Title: GARS1, Glycine--tRNA ligase in Equus caballus

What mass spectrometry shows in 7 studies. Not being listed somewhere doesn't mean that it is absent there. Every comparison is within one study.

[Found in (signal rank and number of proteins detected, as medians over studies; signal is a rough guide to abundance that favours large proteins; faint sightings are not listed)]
- myofibroblasts [#86 of 3200 (1 study)]
- left ventricle [#560 of 2700 (1 study)]
- right atrium [#640 of 3000 (1 study)]
- left atrium [#720 of 2800 (2 studies, 660 to 790)]
- common digital extensor tendon [#890 of 3800 (1 study)]
- superficial digital flexor tendon [#1000 of 4600 (1 study)]
- synovial fluid [#420 of 670 (1 study)]
- deep digital flexor tendon [#1000 of 3900 (1 study)]
- articular cartilage [#1100 of 3000 (1 study)]
- endometrium [#1200 of 2000 (1 study)]

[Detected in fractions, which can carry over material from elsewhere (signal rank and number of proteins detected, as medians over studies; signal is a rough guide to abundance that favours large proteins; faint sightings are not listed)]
- myofibroblasts, culture medium [#150 of 610 (1 study)]